Mus musculus Csnk1g2 Casein kinase I isoform gamma-2

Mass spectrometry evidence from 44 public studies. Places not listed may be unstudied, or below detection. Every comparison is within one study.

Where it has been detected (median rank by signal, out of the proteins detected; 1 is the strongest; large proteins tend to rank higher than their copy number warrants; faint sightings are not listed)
sperm	no. 590 of 4200 (3 studies, 280 to 1000)
colon (Mus musculus with Citrobacter rodentium)	no. 1500 of 4700 (1 study)
cerebral cortex	no. 2500 of 7200 (3 studies, 2400 to 5400)
hypothalamus	no. 2500 of 6200 (2 studies, 2100 to 2800)
hippocampus	no. 2700 of 6000 (5 studies, 2400 to 3600)
kidney tubules	no. 3100 of 6600 (1 study)
Th2 cells	no. 3300 of 7100 (1 study)
striatum	no. 3500 of 7800 (1 study)
quadriceps muscle	no. 2500 of 4000 (1 study)
immortalized bone marrow-derived macrophages	no. 3000 of 5100 (1 study)
dentate gyrus	no. 2900 of 4700 (1 study)
brain	no. 3900 of 8300 (5 studies, 3600 to 4900)
cardiomyocytes	no. 3200 of 5500 (1 study)
anterior presomitic mesoderm	no. 4000 of 7800 (1 study)
cerebellum	no. 3700 of 6500 (2 studies, 2800 to 4600)
embryonic stem cells	no. 3800 of 6400 (2 studies, 3700 to 3900)
posterior presomitic mesoderm	no. 4200 of 7800 (1 study)
somites	no. 4200 of 7800 (1 study)
pancreatic cancer cells	no. 4100 of 7100 (1 study)
sciatic nerve	no. 4300 of 6700 (2 studies, 3800 to 4800)
thoracic aorta	no. 4700 of 7900 (1 study)
cortical neurons	no. 4200 of 6000 (1 study)
liver	no. 6100 of 9600 (2 studies, 5200 to 7100)
primary neurons	no. 6000 of 9200 (1 study)
kidney	no. 7100 of 11000 (1 study)

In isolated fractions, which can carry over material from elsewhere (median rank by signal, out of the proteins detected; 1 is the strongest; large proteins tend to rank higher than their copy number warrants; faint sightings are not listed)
brain and spinal cord, myelin	no. 600 of 4400 (1 study)
B16-F10 cells, extracellular vesicles	no. 400 of 1300 (1 study)
cerebral cortex, synaptosomes	no. 1000 of 8100 (1 study)
hippocampus, synaptosomes	no. 1200 of 8100 (1 study)
cerebral cortex, cytosol	no. 2100 of 8200 (1 study)
hippocampus, cytosol	no. 2100 of 7800 (1 study)

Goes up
brain of C57BL/6J mice; 4 weeks vs 1 week of age: 1.5x (n=9)
sorted male germ cells from mouse testis; zygotene vs leptotene spermatocytes: 2.4x (n=3)

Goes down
B cells purified from lymph nodes of adult C57BL/6 mice; anti-CD40 (40 h) vs naive: 2.6x (n=3)
B cells purified from lymph nodes of adult C57BL/6 mice; anti-CD40 + IL-4 (40 h) vs naive: 1.7x (n=3)
B cells purified from lymph nodes of adult C57BL/6 mice; anti-IgM (40 h) vs naive: quantified only in naive (n=3)
B cells purified from lymph nodes of adult C57BL/6 mice; anti-IgM + anti-CD40 (40 h) vs naive: 10x (n=3)
B cells purified from lymph nodes of adult C57BL/6 mice; anti-IgM + anti-CD40 + IL-4 (40 h) vs naive: 2.1x (n=3)
primary CD4+ T cells from mice transduced with an empty vector; CD3/CD28 activation for 24 h vs non-stimulated, empty vector: 1.8x (n=4)
primary CD4+ T cells from mice transduced with an empty vector; CD3/CD28 activation for 48 h vs non-stimulated, empty vector: 2.2x (n=4)
CD8+ T cells from wild-type mice; CD3/CD28 stimulation for 48 h vs not stimulated, Foxk1 knockout: 1.8x (n=4)
immortalized adult-derived mouse microglial (IMG) cells; LPS (24 h) vs untreated, in wild type cells: 1.8x (n=3)

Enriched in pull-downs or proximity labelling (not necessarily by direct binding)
biotinylated proteins captured from hippocampal CA1 pyramidal neurons of mice; PSD95 intrabody-TurboID vs control TurboID, wild-type mice, 1 month: 2.7x (n=4)
biotinylated proteins captured from hippocampal CA1 of mice; PSD95-TurboID in stratum radiatum vs control TurboID: 3.1x (n=4)

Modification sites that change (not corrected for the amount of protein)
S347 phosphorylation (Q8BVP5): mouse Ba/F3 pro-B cells expressing JAK2; JAK2 V617F vs wild-type JAK2, both untreated: 1.9x lower (n=4)